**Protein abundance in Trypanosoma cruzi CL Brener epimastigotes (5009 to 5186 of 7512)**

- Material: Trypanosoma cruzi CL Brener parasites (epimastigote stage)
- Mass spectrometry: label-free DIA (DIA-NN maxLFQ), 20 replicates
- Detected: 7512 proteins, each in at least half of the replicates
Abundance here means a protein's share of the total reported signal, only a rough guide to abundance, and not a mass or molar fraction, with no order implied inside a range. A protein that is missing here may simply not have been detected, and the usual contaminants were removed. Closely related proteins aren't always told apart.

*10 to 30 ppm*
{"Gene name": "ELO5", "Description": "Fatty acid elongase 5"}
{"Gene name": "Tc00.1047053402857.20", "Description": "Uncharacterized protein"}
{"Gene name": "Tc00.1047053404001.10", "Description": "Uncharacterized protein"}
{"Gene name": "Tc00.1047053411427.30", "Description": "Uncharacterized protein"}
{"Gene name": "Tc00.1047053444777.20", "Description": "Uncharacterized protein"}
{"Gene name": "Tc00.1047053463279.20", "Description": "Trans-sialidase, putative"}
{"Gene name": "Tc00.1047053470827.20", "Description": "Trans-sialidase, putative"}
{"Gene name": "Tc00.1047053503399.10", "Description": "Hydrolase-like protein"}
{"Gene name": "Tc00.1047053503697.90", "Description": "Translation factor GUF1 homolog 1, mitochondrial"}
{"Gene name": "Tc00.1047053503801.9", "Description": "RAD50 DNA repair protein, putative"}
{"Gene name": "Tc00.1047053503813.20", "Description": "Cullin family profile domain-containing protein"}
{"Gene name": "Tc00.1047053503879.10", "Description": "DNA polymerase delta subunit 2, putative"}
{"Gene name": "Tc00.1047053503897.100", "Description": "Uncharacterized protein"}
{"Gene name": "Tc00.1047053503955.30", "Description": "SET domain-containing protein"}
{"Gene name": "Tc00.1047053503959.20", "Description": "Vacuolar fusion protein MON1 homolog"}
{"Gene name": "Tc00.1047053504009.4", "Description": "Uncharacterized protein"}
{"Gene name": "Tc00.1047053504109.170", "Description": "Uncharacterized protein"}
{"Gene name": "Tc00.1047053504115.30", "Description": "Beta galactofuranosyl glycosyltransferase, putative"}
{"Gene name": "Tc00.1047053504171.59", "Description": "TRUD domain-containing protein"}
{"Gene name": "Tc00.1047053504247.30", "Description": "Transcription elongation factor 1 homolog"}
{"Gene name": "Tc00.1047053504635.20", "Description": "Uncharacterized protein"}
{"Gene name": "Tc00.1047053504797.110", "Description": "Uncharacterized protein"}
{"Gene name": "Tc00.1047053504933.10", "Description": "Calpain-like cysteine peptidase, putative"}
{"Gene name": "Tc00.1047053505009.40", "Description": "Cilia- and flagella-associated protein 300"}
{"Gene name": "Tc00.1047053505075.10", "Description": "Cullin family profile domain-containing protein"}
{"Gene name": "Tc00.1047053505229.10", "Description": "BD-FAE-like domain-containing protein"}
{"Gene name": "Tc00.1047053505989.100", "Description": "Uncharacterized protein"}
{"Gene name": "Tc00.1047053506153.6", "Description": "Uncharacterized protein"}
{"Gene name": "Tc00.1047053506171.60", "Description": "Trans-sialidase, putative"}
{"Gene name": "Tc00.1047053506195.60", "Description": "PCI domain-containing protein"}
{"Gene name": "Tc00.1047053506199.10", "Description": "Amastin"}
{"Gene name": "Tc00.1047053506211.150", "Description": "Polyprenyl synthase, putative"}
{"Gene name": "Tc00.1047053506213.100", "Description": "Uncharacterized protein"}
{"Gene name": "Tc00.1047053506247.300", "Description": "Uncharacterized protein"}
{"Gene name": "Tc00.1047053506247.74", "Description": "Uncharacterized protein"}
{"Gene name": "Tc00.1047053506355.70", "Description": "Uncharacterized protein"}
{"Gene name": "Tc00.1047053506367.40", "Description": "Uncharacterized protein"}
{"Gene name": "Tc00.1047053506401.230", "Description": "Uncharacterized protein"}
{"Gene name": "Tc00.1047053506401.304", "Description": "ADP/ATP translocase"}
{"Gene name": "Tc00.1047053506425.60", "Description": "RRM domain-containing protein"}
{"Gene name": "Tc00.1047053506443.30", "Description": "Vacuolar protein 14 C-terminal Fig4-binding domain-containing protein"}
{"Gene name": "Tc00.1047053506459.250", "Description": "PUB domain-containing protein"}
{"Gene name": "Tc00.1047053506481.30", "Description": "YegS/DAGK C-terminal domain-containing protein"}
{"Gene name": "Tc00.1047053506525.130", "Description": "Mitochondrial carrier protein, putative"}
{"Gene name": "Tc00.1047053506529.140", "Description": "Uncharacterized protein"}
{"Gene name": "Tc00.1047053506529.480", "Description": "Integral membrane bound transporter domain-containing protein"}
{"Gene name": "Tc00.1047053506533.34", "Description": "Phosphatidylinositol kinase domain protein, putative"}
{"Gene name": "Tc00.1047053506559.250", "Description": "Uncharacterized protein"}
{"Gene name": "Tc00.1047053506625.120", "Description": "Uncharacterized protein"}
{"Gene name": "Tc00.1047053506627.40", "Description": "Uncharacterized protein"}
{"Gene name": "Tc00.1047053506673.50", "Description": "Apurinic/apyrimidinic endonuclease, putative"}
{"Gene name": "Tc00.1047053506675.110", "Description": "Retrotransposon hot spot (RHS) protein, putative"}
{"Gene name": "Tc00.1047053506679.40", "Description": "mitogen-activated protein kinase kinase"}
{"Gene name": "Tc00.1047053506717.200", "Description": "Kinetoplastid kinetochore protein 11"}
{"Gene name": "Tc00.1047053506779.140", "Description": "Aminotransferase class V domain-containing protein"}
{"Gene name": "Tc00.1047053506799.10", "Description": "Fatty acid transporter protein-like, putative"}
{"Gene name": "Tc00.1047053506821.110", "Description": "NOL1/NOP2/Sun domain family member 4"}
{"Gene name": "Tc00.1047053506855.290", "Description": "Ribosomal protein L1p/L10e family"}
{"Gene name": "Tc00.1047053506885.420", "Description": "Uncharacterized protein"}
{"Gene name": "Tc00.1047053506893.80", "Description": "Glutaredoxin-like protein, putative"}
{"Gene name": "Tc00.1047053506895.50", "Description": "Endonuclease/exonuclease/phosphatase domain-containing protein"}
{"Gene name": "Tc00.1047053506925.410", "Description": "ATPase, putative"}
{"Gene name": "Tc00.1047053506945.210", "Description": "Zinc finger-domain protein, putative"}
{"Gene name": "Tc00.1047053507009.20", "Description": "Gim5A protein"}
{"Gene name": "Tc00.1047053507011.10", "Description": "Membrane transporter protein"}
{"Gene name": "Tc00.1047053507011.120", "Description": "[acyl-carrier-protein] S-malonyltransferase"}
{"Gene name": "Tc00.1047053507011.170", "Description": "Uncharacterized protein"}
{"Gene name": "Tc00.1047053507021.90", "Description": "Uncharacterized protein"}
{"Gene name": "Tc00.1047053507023.110", "Description": "Small GTP-binding protein Rab28, putative"}
{"Gene name": "Tc00.1047053507083.50", "Description": "Uncharacterized protein"}
{"Gene name": "Tc00.1047053507093.280", "Description": "Uncharacterized protein"}
{"Gene name": "Tc00.1047053507099.100", "Description": "Uncharacterized protein"}
{"Gene name": "Tc00.1047053507143.70", "Description": "Uncharacterized protein"}
{"Gene name": "Tc00.1047053507165.10", "Description": "Uncharacterized protein"}
{"Gene name": "Tc00.1047053507209.20", "Description": "Intraflagellar transport protein 43"}
{"Gene name": "Tc00.1047053507509.30", "Description": "RNA polymerase-like protein, putative"}
{"Gene name": "Tc00.1047053507539.10", "Description": "Transmembrane protein"}
{"Gene name": "Tc00.1047053507547.50", "Description": "Uncharacterized protein"}
{"Gene name": "Tc00.1047053507559.100", "Description": "Uncharacterized protein"}
{"Gene name": "Tc00.1047053507601.130", "Description": "RING-type domain-containing protein"}
{"Gene name": "Tc00.1047053507615.60", "Description": "TLC domain-containing protein"}
{"Gene name": "Tc00.1047053507623.60", "Description": "Chromatin assembly factor 1 subunit A dimerization domain-containing protein"}
{"Gene name": "Tc00.1047053507645.20", "Description": "Uncharacterized protein"}
{"Gene name": "Tc00.1047053507681.60", "Description": "PHD finger-like domain-containing protein 5A"}
{"Gene name": "Tc00.1047053507683.30", "Description": "Uncharacterized protein"}
{"Gene name": "Tc00.1047053507711.180", "Description": "Uncharacterized protein"}
{"Gene name": "Tc00.1047053507723.110", "Description": "histone acetyltransferase"}
{"Gene name": "Tc00.1047053507769.40", "Description": "GTP-binding protein, putative"}
{"Gene name": "Tc00.1047053507823.30", "Description": "CUE domain-containing protein"}
{"Gene name": "Tc00.1047053507941.14", "Description": "Uncharacterized protein"}
{"Gene name": "Tc00.1047053507943.70", "Description": "Uncharacterized protein"}
{"Gene name": "Tc00.1047053507951.150", "Description": "Guanine deaminase"}
{"Gene name": "Tc00.1047053508027.80", "Description": "Uncharacterized protein"}
{"Gene name": "Tc00.1047053508153.470", "Description": "Uncharacterized protein"}
{"Gene name": "Tc00.1047053508207.64", "Description": "Peptidase S54 rhomboid domain-containing protein"}
{"Gene name": "Tc00.1047053508231.60", "Description": "Ubiquitin-protein ligase, putative"}
{"Gene name": "Tc00.1047053508231.74", "Description": "Ribonuclease, putative"}
{"Gene name": "Tc00.1047053508273.60", "Description": "PRP1 splicing factor N-terminal domain-containing protein"}
{"Gene name": "Tc00.1047053508277.350", "Description": "Cation transporter, putative"}
{"Gene name": "Tc00.1047053508319.20", "Description": "Metaxin glutathione S-transferase domain-containing protein"}
{"Gene name": "Tc00.1047053508351.50", "Description": "Rho-like GTP binding protein, putative"}
{"Gene name": "Tc00.1047053508387.80", "Description": "Uncharacterized protein"}
{"Gene name": "Tc00.1047053508461.520", "Description": "Anaphase-promoting complex subunit 2"}
{"Gene name": "Tc00.1047053508465.40", "Description": "Major facilitator superfamily (MFS) profile domain-containing protein"}
{"Gene name": "Tc00.1047053508601.70", "Description": "Uncharacterized protein"}
{"Gene name": "Tc00.1047053508613.50", "Description": "Uncharacterized protein"}
{"Gene name": "Tc00.1047053508649.10", "Description": "Beta propeller protein, putative"}
{"Gene name": "Tc00.1047053508699.60", "Description": "Splicing factor Cactin C-terminal domain-containing protein"}
{"Gene name": "Tc00.1047053508707.220", "Description": "Uncharacterized protein"}
{"Gene name": "Tc00.1047053508707.70", "Description": "Transmembrane protein"}
{"Gene name": "Tc00.1047053508817.119", "Description": "Uncharacterized protein"}
{"Gene name": "Tc00.1047053508821.20", "Description": "Uncharacterized protein"}
{"Gene name": "Tc00.1047053508831.140", "Description": "Surface antigen 2 (CA-2), putative"}
{"Gene name": "Tc00.1047053508851.140", "Description": "C-CAP/cofactor C-like domain-containing protein"}
{"Gene name": "Tc00.1047053508851.79", "Description": "TFIIH basal transcription factor subunit"}
{"Gene name": "Tc00.1047053508897.80", "Description": "CAP-Gly domain-containing protein"}
{"Gene name": "Tc00.1047053508909.10", "Description": "OSM3-like kinesin, putative"}
{"Gene name": "Tc00.1047053508965.100", "Description": "Uncharacterized protein"}
{"Gene name": "Tc00.1047053509007.60", "Description": "Rac serine-threonine kinase, putative"}
{"Gene name": "Tc00.1047053509017.40", "Description": "Uncharacterized protein"}
{"Gene name": "Tc00.1047053509029.30", "Description": "Phospholipid/glycerol acyltransferase domain-containing protein"}
{"Gene name": "Tc00.1047053509157.210", "Description": "Uncharacterized protein"}
{"Gene name": "Tc00.1047053509223.20", "Description": "Retrotransposon hot spot (RHS) protein, putative"}
{"Gene name": "Tc00.1047053509267.100", "Description": "Methionyl-tRNA formyltransferase, putative"}
{"Gene name": "Tc00.1047053509269.10", "Description": "Uncharacterized protein"}
{"Gene name": "Tc00.1047053509397.9", "Description": "Dispersed gene family protein 1 (DGF-1), putative"}
{"Gene name": "Tc00.1047053509601.50", "Description": "Kinetochore interacting protein 2"}
{"Gene name": "Tc00.1047053509609.10", "Description": "Rab-GAP TBC domain-containing protein"}
{"Gene name": "Tc00.1047053509721.40", "Description": "Mitochondrial membrane-anchored protein domain-containing protein"}
{"Gene name": "Tc00.1047053509733.120", "Description": "RanBP2-type domain-containing protein"}
{"Gene name": "Tc00.1047053509747.50", "Description": "Uncharacterized protein"}
{"Gene name": "Tc00.1047053509769.148", "Description": "Dynein heavy chain, putative"}
{"Gene name": "Tc00.1047053509791.80", "Description": "SSD domain-containing protein"}
{"Gene name": "Tc00.1047053509857.40", "Description": "Uncharacterized protein"}
{"Gene name": "Tc00.1047053509877.50", "Description": "Glycosomal membrane protein, putative"}
{"Gene name": "Tc00.1047053509999.20", "Description": "Uncharacterized protein"}
{"Gene name": "Tc00.1047053510057.20", "Description": "GRAM domain-containing protein"}
{"Gene name": "Tc00.1047053510101.150", "Description": "AP complex subunit beta"}
{"Gene name": "Tc00.1047053510121.190", "Description": "Uncharacterized protein"}
{"Gene name": "Tc00.1047053510129.20", "Description": "Surface glycoprotein, putative"}
{"Gene name": "Tc00.1047053510187.220", "Description": "Uncharacterized protein"}
{"Gene name": "Tc00.1047053510187.260", "Description": "G10 protein"}
{"Gene name": "Tc00.1047053510309.60", "Description": "Oxidation resistance protein 1"}
{"Gene name": "Tc00.1047053510381.20", "Description": "ABC transporter, putative"}
{"Gene name": "Tc00.1047053510421.70", "Description": "TRF-Interacting Factor 2"}
{"Gene name": "Tc00.1047053510431.210", "Description": "Vesicular protein trafficking mediator, putative"}
{"Gene name": "Tc00.1047053510533.10", "Description": "Dynein heavy chain, cytosolic, putative"}
{"Gene name": "Tc00.1047053510635.40", "Description": "Uncharacterized protein"}
{"Gene name": "Tc00.1047053510659.50", "Description": "RNA polymerase-associated protein LEO1"}
{"Gene name": "Tc00.1047053510743.60", "Description": "1-alkyl-2-acetylglycerophosphocholine esterase"}
{"Gene name": "Tc00.1047053510759.40", "Description": "Protein kinase domain, putative"}
{"Gene name": "Tc00.1047053510769.80", "Description": "Ankyrin repeat protein, putative"}
{"Gene name": "Tc00.1047053510877.50", "Description": "Mu-adaptin 3, putative"}
{"Gene name": "Tc00.1047053510879.50", "Description": "Regulatory subunit of protein kinase a-like protein, putative"}
{"Gene name": "Tc00.1047053510885.20", "Description": "VTT domain-containing protein"}
{"Gene name": "Tc00.1047053510899.30", "Description": "P21-C-terminal region-binding protein"}
{"Gene name": "Tc00.1047053510911.20", "Description": "Uncharacterized protein"}
{"Gene name": "Tc00.1047053510971.60", "Description": "non-specific serine/threonine protein kinase"}
{"Gene name": "Tc00.1047053511021.90", "Description": "Uncharacterized protein"}
{"Gene name": "Tc00.1047053511045.29", "Description": "Uncharacterized protein"}
{"Gene name": "Tc00.1047053511107.30", "Description": "Uncharacterized protein"}
{"Gene name": "Tc00.1047053511151.100", "Description": "Myosin heavy chain MYA2-related, putative"}
{"Gene name": "Tc00.1047053511277.260", "Description": "Transmembrane protein 135 N-terminal domain-containing protein"}
{"Gene name": "Tc00.1047053511283.294", "Description": "B9 domain-containing protein 1"}
{"Gene name": "Tc00.1047053511361.30", "Description": "PIN domain-containing protein"}
{"Gene name": "Tc00.1047053511367.310", "Description": "RTR1-type domain-containing protein"}
{"Gene name": "Tc00.1047053511421.10", "Description": "Uncharacterized protein"}
{"Gene name": "Tc00.1047053511423.80", "Description": "Transmembrane protein 231"}
{"Gene name": "Tc00.1047053511427.19", "Description": "Uncharacterized protein"}
{"Gene name": "Tc00.1047053511435.30", "Description": "MORN repeat-containing protein"}
{"Gene name": "Tc00.1047053511445.160", "Description": "Copper-transporting ATPase-like protein, putative"}
{"Gene name": "Tc00.1047053511511.20", "Description": "Threonylcarbamoyladenosine tRNA methylthiotransferase"}
{"Gene name": "Tc00.1047053511721.10", "Description": "Uncharacterized protein"}
{"Gene name": "Tc00.1047053511753.30", "Description": "Kinesin, putative"}
{"Gene name": "Tc00.1047053511807.160", "Description": "C3H1-type domain-containing protein"}
{"Gene name": "Tc00.1047053511837.10", "Description": "Vesicle-associated membrane protein, putative"}
{"Gene name": "Tc00.1047053511867.60", "Description": "C3H1-type domain-containing protein"}
{"Gene name": "Tc00.1047053511903.220", "Description": "Uncharacterized protein"}